**4-aminobutyrate aminotransferase, mitochondrial (ABAT), Homo sapiens (entries 1 to 283 of 566)**

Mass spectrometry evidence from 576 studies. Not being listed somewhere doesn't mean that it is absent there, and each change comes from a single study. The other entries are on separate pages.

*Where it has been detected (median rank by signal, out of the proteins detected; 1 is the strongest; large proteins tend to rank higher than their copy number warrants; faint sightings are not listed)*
hepatocytes	#44 of 3500 (7 studies, 29 to 110)
kidney tubulointerstitium	#66 of 6800 (1 study)
differentiated neural progenitor cells	#63 of 5900 (1 study)
liver	#63 of 4700 (21 studies, middle half 50 to 94)
primary hepatocytes	#71 of 4900 (3 studies, 69 to 94)
pancreas	#61 of 2600 (7 studies, 50 to 2200)
hepatocyte spheroids	#69 of 3200 (3 studies, 46 to 73)
kidney cortex	#86 of 4600 (2 studies, 62 to 110)
liver spheroids	#96 of 3700 (2 studies, 83 to 110)
pheochromocytoma cells	#98 of 3600 (1 study)
differentiated neurons	#110 of 3200 (1 study)
exocrine pancreas	#160 of 5800 (2 studies, 130 to 190)
iPSC-derived neural cells	#190 of 8300 (1 study)
premotor cortex	#130 of 3700 (1 study)
tubulointerstitium	#78 of 1300 (1 study)
kidney	#120 of 2700 (10 studies, middle half 77 to 140)
entorhinal cortex	#170 of 4800 (1 study)
HepAD38 cells	#170 of 4400 (1 study)
cerebellum	#160 of 3700 (5 studies, 95 to 340)
brain	#180 of 4300 (6 studies, 100 to 290)
medulla oblongata	#150 of 2900 (1 study)
LGG275 astrocytoma cells	#220 of 5300 (1 study)
retina	#190 of 4100 (2 studies, 170 to 210)
CA1 region of hippocampus	#230 of 5300 (1 study)
perirhinal cortex	#220 of 4900 (1 study)
metastatic pancreatic ductal adenocarcinoma tumor	#260 of 7000 (1 study)
frontal cortex	#190 of 3500 (6 studies, 120 to 360)
hippocampal graft (Homo sapiens with Mus musculus)	#280 of 7600 (1 study)
Purkinje cells	#200 of 3400 (1 study)
cerebellar cortex	#130 of 1500 (1 study)
cerebral cortex	#260 of 5500 (5 studies, 170 to 470)
olfactory bulb	#190 of 3000 (2 studies, 140 to 250)
dorsolateral prefrontal cortex	#190 of 2800 (1 study)
exocrine pancreas parenchyma	#190 of 2500 (1 study)
paraganglioma	#230 of 3500 (1 study)
substantia nigra	#240 of 3200 (4 studies, 89 to 350)
brainstem	#270 of 4000 (1 study)
C3A cells	#250 of 3400 (1 study)
dentate gyrus	#300 of 4900 (1 study)
occipital cortex	#280 of 3800 (1 study)
pluripotent stem cell-derived neurons	#290 of 4100 (1 study)
hippocampus	#300 of 4100 (4 studies, 210 to 400)
iPSC-derived neuronal cells	#410 of 7600 (1 study)
HepaRG cells	#220 of 2200 (3 studies, 170 to 400)
prefrontal cortex	#190 of 1600 (3 studies, 160 to 520)
NCI-H660 cells	#490 of 9500 (1 study)
amygdala	#220 of 1700 (1 study)
HepG2 cells	#420 of 6200 (19 studies, middle half 230 to 640)
craniopharyngioma	#320 of 3600 (1 study)
pancreatic islets	#370 of 4700 (3 studies, 120 to 620)
parietal cortex	#340 of 3700 (1 study)
sensorimotor cortex	#320 of 3200 (1 study)
cortical organoids	#400 of 4800 (5 studies, 150 to 700)
temporal lobe	#360 of 3800 (1 study)
high-grade glioma	#350 of 3500 (2 studies, 310 to 380)
iPSC-derived cortical neurons	#440 of 5500 (2 studies, 300 to 580)
kidney tubules	#420 of 5000 (1 study)
middle temporal gyrus	#350 of 3200 (1 study)
MCF7 and T47D cells	#540 of 7400 (1 study)
temporal cortex	#460 of 4800 (2 studies, 440 to 480)
motor cortex	#370 of 3000 (1 study)
adrenal medulla	#350 of 2400 (1 study)
choroid plexus organoids	#580 of 6300 (1 study)
jejunal enterocytes	#570 of 6200 (1 study)
TT cells	#660 of 8100 (1 study)
cortical neurons	#350 of 2200 (1 study)
glioblastoma tumor	#440 of 3100 (1 study)
granulosa cells	#510 of 4000 (4 studies, 260 to 1400)
ventricular zone	#420 of 2600 (1 study)
right atrium	#630 of 5200 (2 studies, 600 to 670)
Hep3B2.1-7 cells	#720 of 6600 (1 study)
white matter	#420 of 2000 (6 studies, 270 to 1000)
neural progenitor cells	#720 of 5700 (5 studies, 290 to 4800)
induced hepatocytes	#730 of 5900 (1 study)
liver metastasis	#840 of 7000 (1 study)
brain parenchyma	#240 of 570 (1 study)
pancreatic neuroendocrine neoplasm	#860 of 7000 (1 study)
MCF-7 cells	#720 of 4600 (33 studies, middle half 630 to 1100)
pancreatic tumor	#990 of 8200 (2 studies, 970 to 1000)
cardiac organoids	#790 of 5200 (2 studies, 580 to 1000)
iPSC-derived dopaminergic neurons	#1000 of 8800 (1 study)
jejunal mucosa	#910 of 6400 (1 study)
cerebral organoids	#850 of 5400 (9 studies, middle half 440 to 1100)
iPSC-derived astrocytes (Homo sapiens with JC polyomavirus)	#1100 of 7600 (1 study)
brain capillary	#240 of 390 (1 study)
left ventricle	#920 of 5000 (5 studies, 620 to 1800)
skin tumor	#1100 of 6500 (1 study)
glioblastoma	#810 of 3600 (7 studies, 370 to 4500)
Huh7 cells (Homo sapiens with MERS coronavirus)	#1100 of 6900 (1 study)
glomerulus	#750 of 2900 (2 studies, 380 to 1100)
pancreatic stroma	#630 of 2000 (1 study)
thyroid gland	#900 of 4000 (3 studies, 510 to 1100)
MCF7-TR cells	#510 of 1300 (1 study)
midbrain organoids	#960 of 4400 (2 studies, 580 to 1300)
hepatocyte-like cells	#830 of 3300 (1 study)
medulloblastoma tumor	#1400 of 8300 (1 study)
skeletal muscle organoids	#450 of 920 (1 study)
MDA-MB-415 cells	#970 of 4000 (1 study)
heart left ventricle	#1000 of 4300 (4 studies, 810 to 1600)
myocardium	#830 of 2800 (1 study)
brain organoids (Homo sapiens with Oropouche virus)	#1100 of 5200 (1 study)
mammary epithelial and breast cancer cell lines	#1100 of 4300 (1 study)
ReN-derived astrocytes	#800 of 2300 (1 study)
decidua	#720 of 1900 (1 study)
Huh7 cells (Homo sapiens with SARS coronavirus)	#1300 of 6500 (1 study)
double-positive cells	#1300 of 5800 (1 study)
LNCaP cells	#1200 of 5000 (8 studies, middle half 990 to 1600)
prostate tumor orthograft (Homo sapiens with Mus musculus)	#880 of 2700 (1 study)
right atrial appendage	#1100 of 3900 (1 study)
organotypic epidermis	#1400 of 6700 (1 study)
hepatic progenitor cells	#1000 of 3400 (1 study)
interventricular septum	#1300 of 5400 (1 study)
BT-20 cells	#1400 of 6000 (2 studies, 1200 to 1500)
patient-derived tumoroids	#1400 of 6600 (1 study)
prostate	#890 of 2500 (3 studies, 610 to 1100)
meninges	#930 of 2800 (2 studies, 460 to 1400)
T47D cells	#1200 of 4300 (8 studies, middle half 810 to 1200)
iPSC-derived neurons	#1500 of 7500 (4 studies, 1100 to 3000)
induced neurons	#1500 of 6700 (4 studies, 1300 to 5100)
neuroepithelial stem cells	#1000 of 3200 (1 study)
neurons	#1400 of 5800 (1 study)
left atrium	#1300 of 5300 (1 study)
thyroid	#810 of 1900 (3 studies, 790 to 950)
glomeruli	#1200 of 4000 (2 studies, 1000 to 1300)
thrombus	#890 of 2300 (1 study)
Huh7 cells (Homo sapiens with Severe acute respiratory syndrome coronavirus 2)	#1600 of 7600 (1 study)
cardiac microtissue	#1100 of 3300 (1 study)
hepatic stellate cells	#1500 of 6400 (1 study)
iPSC-derived cardiomyocytes	#1500 of 6000 (7 studies, 520 to 3900)
telencephalic organoids	#1500 of 5900 (1 study)
adrenal gland	#1500 of 6300 (3 studies, 1200 to 1800)
diffuse intrinsic pontine glioma cells	#1100 of 3300 (1 study)
GSC456 glioblastoma stem cells	#1600 of 7000 (1 study)
iPSC-derived midbrain dopaminergic neurons	#1600 of 6800 (2 studies, 400 to 2800)
medulloblastoma	#1700 of 7700 (2 studies, 1300 to 2100)
N/TERT-1 keratinocytes	#1600 of 6900 (1 study)
teratoma	#1100 of 3400 (1 study)
duodenum	#770 of 1500 (1 study)
stem cell-derived cardiomyocyte aggregates	#1300 of 4000 (1 study)
pancreatic duct-like organoids	#1500 of 5200 (2 studies, 1300 to 1600)
heart	#1100 of 2800 (5 studies, 840 to 1600)
kidney organoids	#1300 of 4200 (1 study)
left ventricle myocardium	#1100 of 2700 (2 studies, 950 to 1300)
ileum	#1300 of 3500 (1 study)
iPSC-derived astrocytes	#1800 of 6800 (4 studies, 89 to 3500)
brainstem organoids	#1200 of 3000 (1 study)
RH36 cells	#1400 of 4300 (1 study)
Ewing sarcoma xenograft tumors (Homo sapiens with Mus musculus)	#1700 of 5600 (1 study)
mammary xenograft tumor (Homo sapiens with Mus musculus)	#2100 of 8100 (1 study)
valve interstitial cells	#2000 of 7600 (1 study)
trigeminal ganglion	#1100 of 2300 (1 study)
intestinal epithelial cell monolayers	#1800 of 5500 (1 study)
BE(2)-C cells	#2100 of 7400 (1 study)
NCI-H292 cells	#1100 of 2000 (1 study)
BT-474 cells	#1900 of 5800 (4 studies, 770 to 3200)
thoracic aorta	#2000 of 6800 (1 study)
Caco-2 cells	#1800 of 5200 (3 studies, 980 to 2200)
Caco-2 cells (Homo sapiens with Severe acute respiratory syndrome coronavirus 2)	#2000 of 6300 (2 studies, 1800 to 2200)
pancreatic β-like cell spheroids	#1200 of 2400 (1 study)
mitral valve	#1400 of 3000 (1 study)
SU.86.86 cells	#2200 of 7900 (1 study)
breast tumor	#1700 of 4600 (5 studies, 340 to 2500)
OE19 cells	#1500 of 3200 (1 study)
enteroids	#2100 of 6300 (1 study)
lymph node	#1200 of 2000 (1 study)
iPSC-derived cardioids	#1800 of 4600 (1 study)
neural stem cells	#2400 of 8400 (2 studies, 730 to 4200)
Calu-3 cells	#2300 of 7400 (2 studies, 2200 to 2500)
bile	#1200 of 2000 (2 studies, 1100 to 1400)
synovial fibroblasts	#2100 of 6000 (1 study)
cortical plate	#1400 of 2600 (1 study)
SK-N-SH cells	#1600 of 3300 (1 study)
dermal fibroblasts	#2100 of 5900 (3 studies, 2000 to 4200)
H226 cells	#1600 of 3100 (1 study)
esophagus	#2200 of 6000 (1 study)
HSC-6 cells	#1600 of 3200 (1 study)
SU-DIPGXIII cells	#1500 of 2600 (1 study)
urinary bladder	#1900 of 4600 (1 study)
KYSE-270 cells	#2600 of 8300 (1 study)
frontal lobe	#1600 of 3000 (1 study)
BJ fibroblasts	#1500 of 2500 (1 study)
HCC1937 cells	#1900 of 4100 (1 study)
lung	#3000 of 9800 (2 studies, 2400 to 3600)
lentoid bodies	#2800 of 8700 (1 study)
293T cells	#2700 of 7600 (1 study)
iPSC-derived microglia	#2500 of 6700 (2 studies, 1900 to 3100)
293T cells (Homo sapiens with Severe acute respiratory syndrome coronavirus 2)	#2700 of 7600 (1 study)
Calu-3 cells (Homo sapiens with Severe acute respiratory syndrome coronavirus 2)	#2700 of 7400 (3 studies, 2200 to 3700)
VL-17A cells	#2400 of 6100 (1 study)
skin-derived mast cells	#2000 of 4100 (1 study)
glioblastoma primary cells	#1700 of 3200 (1 study)
keratinocytes	#2100 of 4400 (2 studies, 1600 to 2500)
chronic lymphocytic leukemia cells	#1900 of 3800 (3 studies, 1400 to 2800)
colorectal tumor	#2800 of 8000 (2 studies, 2500 to 3200)
skin organoid epidermis	#2700 of 7100 (1 study)
patient-derived glioblastoma cells	#2000 of 4100 (1 study)
LS180 cells	#3300 of 11000 (1 study)
SK-N-SH cells (Homo sapiens with West Nile virus)	#1900 of 3200 (1 study)
right ventricle myocardium	#1700 of 2600 (1 study)
bile duct	#2200 of 4600 (1 study)
neural stem cell spheroids	#1700 of 2600 (1 study)
cholangiocytes	#2900 of 7500 (1 study)
glioblastoma stem cells	#1700 of 2500 (1 study)
temporal artery	#2200 of 4200 (1 study)
brown adipocytes	#1800 of 3100 (1 study)
renal proximal tubular epithelial cells (Homo sapiens with BK polyomavirus)	#2700 of 6400 (1 study)
iPSC-derived podocytes	#2000 of 3400 (1 study)
SH-SY5Y cells	#3000 of 7500 (11 studies, middle half 1500 to 3400)
renal proximal tubular epithelial cells	#2800 of 6400 (1 study)
astrocytes (Homo sapiens with Severe acute respiratory syndrome coronavirus 2)	#2600 of 5600 (1 study)
testis	#2200 of 3900 (2 studies, 1000 to 3300)
ERα-CALUX cells	#2400 of 4700 (1 study)
astrocytes (Homo sapiens with Human immunodeficiency virus 1 with Severe acute respiratory syndrome coronavirus 2)	#2600 of 5600 (1 study)
occipital artery	#2300 of 4200 (1 study)
Ewing sarcoma cells	#3000 of 7300 (1 study)
Huh7 cells	#3100 of 7900 (6 studies, 1200 to 4600)
BT-549 cells	#2700 of 5900 (2 studies, 2400 to 3000)
SK-N-SH cells (Homo sapiens with Japanese encephalitis virus)	#2000 of 3200 (1 study)
skeletal muscle myotubes	#2000 of 3300 (1 study)
astrocytes	#2700 of 5600 (1 study)
transplanted colon organoids	#2500 of 4700 (1 study)
OVCAR-3 cells	#3100 of 7300 (1 study)
glioma stem cells	#3300 of 8500 (2 studies, 2000 to 4700)
colon goblet cells	#3000 of 6800 (1 study)
peripheral blood mononuclear cells	#2800 of 5700 (2 studies, 1600 to 3900)
2-cell embryo	#2800 of 6100 (1 study)
skull	#2100 of 3300 (1 study)
bronchial epithelial cells	#2500 of 4600 (2 studies, 1600 to 3400)
Flp-In T-REx 293 cells	#3400 of 8300 (1 study)
LPS141 cells	#3000 of 6600 (1 study)
HBEC3-KT cells	#2500 of 4600 (1 study)
KURAMOCHI cells	#2700 of 5100 (1 study)
fibroblasts (Homo sapiens with Human betaherpesvirus 5)	#3100 of 6900 (1 study)
U2OS cells	#3100 of 6700 (11 studies, middle half 2400 to 3600)
mesenchymal stem cells	#3000 of 6300 (1 study)
RKO cells	#3300 of 7300 (1 study)
jejunal enteroids	#3100 of 6700 (1 study)
nasal epithelium ALI culture (Homo sapiens with Severe acute respiratory syndrome coronavirus 2)	#2600 of 4300 (1 study)
SK-N-SH cells (Homo sapiens with Severe acute respiratory syndrome coronavirus 2)	#2700 of 4600 (1 study)
SNU-423 cells	#3200 of 6600 (1 study)
iPSC-derived retinal pigment epithelium	#3500 of 7600 (1 study)
colorectal adenoma	#2900 of 5200 (2 studies, 2700 to 3100)
iPSC-derived cardiac cells	#3300 of 6800 (1 study)
colon	#3000 of 5600 (2 studies, 2500 to 3600)
bone marrow mesenchymal stem cells	#2600 of 4000 (1 study)
nasal epithelium ALI culture	#2700 of 4300 (1 study)
colon mucosa	#2900 of 4900 (1 study)
proximal tubular epithelial cells	#3300 of 6400 (1 study)
T-REx-293 cells	#3900 of 8900 (1 study)
SK-N-BE(2)-C cells	#2800 of 4700 (1 study)
CD4+ T cells	#3600 of 7700 (1 study)
memory T cells	#3100 of 5500 (1 study)
SKM-1 cells	#3200 of 6000 (1 study)
SW480 cells	#3600 of 7500 (4 studies, 2800 to 4200)
colon organoids	#3700 of 7500 (1 study)
HaCaT cells	#3600 of 7100 (4 studies, 2700 to 4900)
pleura	#3200 of 5500 (1 study)
blood neutrophils	#2900 of 4500 (2 studies, 2500 to 3300)
ovarian tumor	#3800 of 7700 (2 studies, 3200 to 4400)
VCaP cells	#3700 of 7100 (1 study)
iPSC-derived endothelial cells	#3700 of 6700 (1 study)
germinal vesicle oocytes	#3500 of 6000 (1 study)
HaCaT cells (Homo sapiens with Human alphaherpesvirus 1)	#3400 of 5800 (1 study)
RD cells	#3900 of 7700 (2 studies, 2300 to 5600)
mobilized peripheral blood CD34+ cells	#4100 of 8300 (1 study)
bronchial epithelial cells (Homo sapiens with Severe acute respiratory syndrome-related coronavirus)	#3300 of 5400 (1 study)
fibroblasts	#3800 of 6800 (1 study)
sperm	#3800 of 6800 (2 studies, 2100 to 5500)
NALM-6 cells	#4200 of 8100 (1 study)
HEK293T cells	#4000 of 7500 (8 studies, middle half 3500 to 4500)
bronchial epithelial cells (Homo sapiens with Severe acute respiratory syndrome coronavirus 2)	#3400 of 5400 (1 study)
AMO-1 cells	#3400 of 5300 (1 study)
bone marrow mesenchymal stromal cells	#3600 of 5800 (1 study)
T cells	#3400 of 5300 (2 studies, 3000 to 3700)
KMS-34 cells	#3200 of 4700 (1 study)
breast	#3800 of 6600 (2 studies, 3100 to 4600)
KCNR cells	#4400 of 8700 (1 study)
IGROV1 cells	#3400 of 5200 (1 study)
JeKo-1 cells	#3500 of 5500 (1 study)
pancreatic cancer cells	#3600 of 5900 (2 studies, 2000 to 5300)
OPM-2 cells	#4300 of 8100 (1 study)
cultured adipocytes	#3700 of 6000 (1 study)
HEK293 cells	#4200 of 7700 (9 studies, middle half 3200 to 4500)